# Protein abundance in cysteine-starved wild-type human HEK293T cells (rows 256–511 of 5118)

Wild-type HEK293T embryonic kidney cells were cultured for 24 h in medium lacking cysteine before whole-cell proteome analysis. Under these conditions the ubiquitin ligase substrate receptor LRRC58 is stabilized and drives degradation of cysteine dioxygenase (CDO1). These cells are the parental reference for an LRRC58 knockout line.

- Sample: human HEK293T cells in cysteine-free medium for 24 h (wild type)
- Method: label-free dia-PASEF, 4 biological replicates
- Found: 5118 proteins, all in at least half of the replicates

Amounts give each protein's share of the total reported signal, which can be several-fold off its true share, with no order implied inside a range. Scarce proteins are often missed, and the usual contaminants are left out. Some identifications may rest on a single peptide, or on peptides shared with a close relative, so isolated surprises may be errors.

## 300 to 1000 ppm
- ACAT1 [P24752]
- ACP1 [P24666]
- ACTL6A [O96019]
- ACTN4 [O43707]
- AHNAK [Q09666]
- ALDH18A1 [P54886]
- ANP32B [Q92688]
- ANXA5 [P08758]
- ARHGDIA [P52565]
- ATP5F1A [P25705]
- ATP5F1B [P06576]
- ATP5ME [P56385]
- BCAP31 [P51572]
- BCAS2 [O75934]
- BCLAF1 [Q9NYF8]
- BOLA2 [Q9H3K6]
- BSG [P35613]
- BUB3 [O43684]
- C11orf98 [E9PRG8]
- CA2 [P00918]
- CACYBP [Q9HB71]
- CANX [P27824]
- CAPRIN1 [Q14444]
- CCDC124 [Q96CT7]
- CCDC86 [Q9H6F5]
- CCT2 [P78371]
- CCT3 [P49368]
- CCT4 [P50991]
- CCT5 [P48643]
- CCT6A [P40227]
- CCT8 [P50990]
- CDKN2A [P42771]
- CDV3 [Q9UKY7]
- CHCHD10 [Q8WYQ3]
- CHCHD2 [Q9Y6H1]
- CHCHD3 [Q9NX63]
- CHD4 [Q14839]
- CHTOP [Q9Y3Y2]
- CLNS1A [P54105]
- CLTB [P09497]
- CMC1 [Q7Z7K0]
- COA4 [Q9NYJ1]
- COA6 [Q5JTJ3]
- COX4I1 [P13073]
- CSTF2 [P33240]
- CTSD [P07339]
- CTTN [Q14247]
- CWC15 [Q9P013]
- CZIB [Q9NWV4]
- DBN1 [Q16643]
- DCTN2 [Q13561]
- DDAH2 [O95865]
- DDX39B [Q13838]
- DDX6 [P26196]
- DEK [P35659]
- DENR [O43583]
- DFFA [O00273]
- DNAJC8 [O75937]
- DR1 [Q01658]
- DYNC1LI2 [O43237]
- DYNLRB1 [Q9NP97]
- ECHS1 [P30084]
- EDF1 [O60869]
- EIF1AX [P47813]
- EIF3G [O75821]
- EIF3J [O75822]
- EIF4A3 [P38919]
- EIF4B [P23588]
- EIF4EBP1 [Q13541]
- ELOB [Q15370]
- ELOC [Q15369]
- ENSA [O43768]
- ENY2 [Q9NPA8]
- FAM136A [Q96C01]
- FDX1 [P10109]
- FKBP10 [Q96AY3]
- FKBP2 [P26885]
- FLNB [O75369]
- FUBP3 [Q96I24]
- G3BP1 [Q13283]
- GANAB [Q14697]
- GLRX5 [Q86SX6]
- GRN [P28799]
- GSTP1 [P09211]
- H1-0 [P07305]
- H1-10 [Q92522]
- H2AC21 [Q8IUE6]
- HDGF [P51858]
- HDGFL2 [Q7Z4V5]
- HEXA [P06865]
- HINT2 [Q9BX68]
- HMGA2 [P52926]
- HMGN3 [Q15651]
- HMGN5 [P82970]
- HNRNPL [P14866]
- HSPA4 [P34932]
- HYPK [Q9NX55]
- IARS1 [P41252]
- INA [Q16352]
- IRS4 [O14654]
- JPT1 [Q9UK76]
- JPT2 [Q9H910]
- KPNB1 [Q14974]
- KRI1 [Q8N9T8]
- LAMTOR5 [O43504]
- LARP1 [Q6PKG0]
- LLPH [Q9BRT6]
- LMNA [P02545]
- LMNB2 [Q03252]
- LRRFIP2 [Q9Y608]
- LUC7L2 [Q9Y383]
- LYRM4 [Q9HD34]
- MAP4 [P27816]
- MARCKS [P29966]
- MATR3 [P43243]
- MAZ [P56270]
- MCFD2 [Q8NI22]
- MCRIP1 [C9JLW8]
- MESD [Q14696]
- MIX23 [Q4VC31]
- MKI67 [P46013]
- MPHOSPH10 [O00566]
- MRPL54 [Q6P161]
- MT2A/MT1G/MT1X [P02795]
- MYH9 [P35579]
- MZT2B [Q6NZ67]
- NAP1L4 [Q99733]
- NDUFA2 [O43678]
- NDUFA8 [P51970]
- NDUFS6 [O75380]
- NDUFV2 [P19404]
- NEDD8 [Q15843]
- NEFM [P07197]
- NENF [Q9UMX5]
- NLE1 [Q9NVX2]
- NME2 [P22392]
- NOL7 [Q9UMY1]
- NOLC1 [Q14978]
- NONO [Q15233]
- NOP16 [Q9Y3C1]
- NUDC [Q9Y266]
- NUDT5 [Q9UKK9]
- NUP50 [Q9UKX7]
- NUP62 [P37198]
- NUP98 [P52948]
- NUTF2 [P61970]
- PABPN1 [Q86U42]
- PAFAH1B2 [P68402]
- PAICS [P22234]
- PCBP1 [Q15365]
- PCBP2 [Q15366]
- PCMT1 [P22061]
- PDAP1 [Q13442]
- PDCD6IP [Q8WUM4]
- PDIA4 [P13667]
- PFDN6 [O15212]
- PGAM1 [P18669]
- PGK1 [P00558]
- PHF5A [Q7RTV0]
- PHGDH [O43175]
- PIN4 [Q9Y237]
- POLE3 [Q9NRF9]
- POLR2F [P61218]
- PPIE [Q9UNP9]
- PPIF [P30405]
- PPM1G [O15355]
- PQBP1 [O60828]
- PRDX6 [P30041]
- PSIP1 [O75475]
- PSMB4 [P28070]
- PSMB6 [P28072]
- PSMD4 [P55036]
- PTBP1 [P26599]
- PTMS [P20962]
- PYM1 [Q9BRP8]
- RACK1 [P63244]
- RAD23A [P54725]
- RBM4 [Q9BWF3]
- RBX1 [P62877]
- RPA3 [P35244]
- RPL11 [P62913]
- RPL12 [P30050]
- RPL13 [P26373]
- RPL22 [P35268]
- RPL23 [P62829]
- RPL30 [P62888]
- RPL34 [P49207]
- RPL36 [Q9Y3U8]
- RPL38 [P63173]
- RPL8 [P62917]
- RPS14 [P62263]
- RPS15A [P62244]
- RPS18 [P62269]
- RPS20 [P60866]
- RPS29 [P62273]
- RPS3 [P23396]
- RPS4X [P62701]
- RPS5 [P46782]
- RRS1 [Q15050]
- SAFB2 [Q14151]
- SAP18 [O00422]
- SARNP [P82979]
- SCP2 [P22307]
- SF1 [Q15637]
- SF3B3 [Q15393]
- SFPQ [P23246]
- SGTA [O43765]
- SH3BGRL [O75368]
- SLIRP [Q9GZT3]
- SMAP [O00193]
- SMNDC1 [O75940]
- SNRNP70 [P08621]
- SNRPD2 [P62316]
- SNRPE [P62304]
- SOD2 [P04179]
- SRI [P30626]
- SRP14 [P37108]
- SRRM1 [Q8IYB3]
- SRRM2 [Q9UQ35]
- SRSF10 [O75494]
- SRSF11 [Q05519]
- SRSF5 [Q13243]
- SUMO1 [P63165]
- TBCB [Q99426]
- TCOF1 [Q13428]
- TCP1 [P17987]
- TFAM [Q00059]
- THRAP3 [Q9Y2W1]
- TIMM10 [P62072]
- TIMM8A [O60220]
- TIMM9 [Q9Y5J7]
- TLN1 [Q9Y490]
- TMA7B/TMA7 [A0A024R1R8]
- TMPO [P42166]
- TMSB4X [P62328]
- TPR [P12270]
- TRIM28 [Q13263]
- TXN2 [Q99757]
- TXNDC17 [Q9BRA2]
- U2AF1 [Q01081]
- U2AF2 [P26368]
- UBA1 [P22314]
- UBAP2L [Q14157]
- UBQLN1 [Q9UMX0]
- UBQLN4 [Q9NRR5]
- UQCRB [P14927]
- UQCRFS1 [P47985]
- VBP1 [P61758]
- VCP [P55072]
- VDAC1 [P21796]
- VDAC2 [P45880]
- WDR44 [Q5JSH3]
- XRCC5 [P13010]
- YBX3 [P16989]
- YWHAH [Q04917]
- ZNF207 [O43670]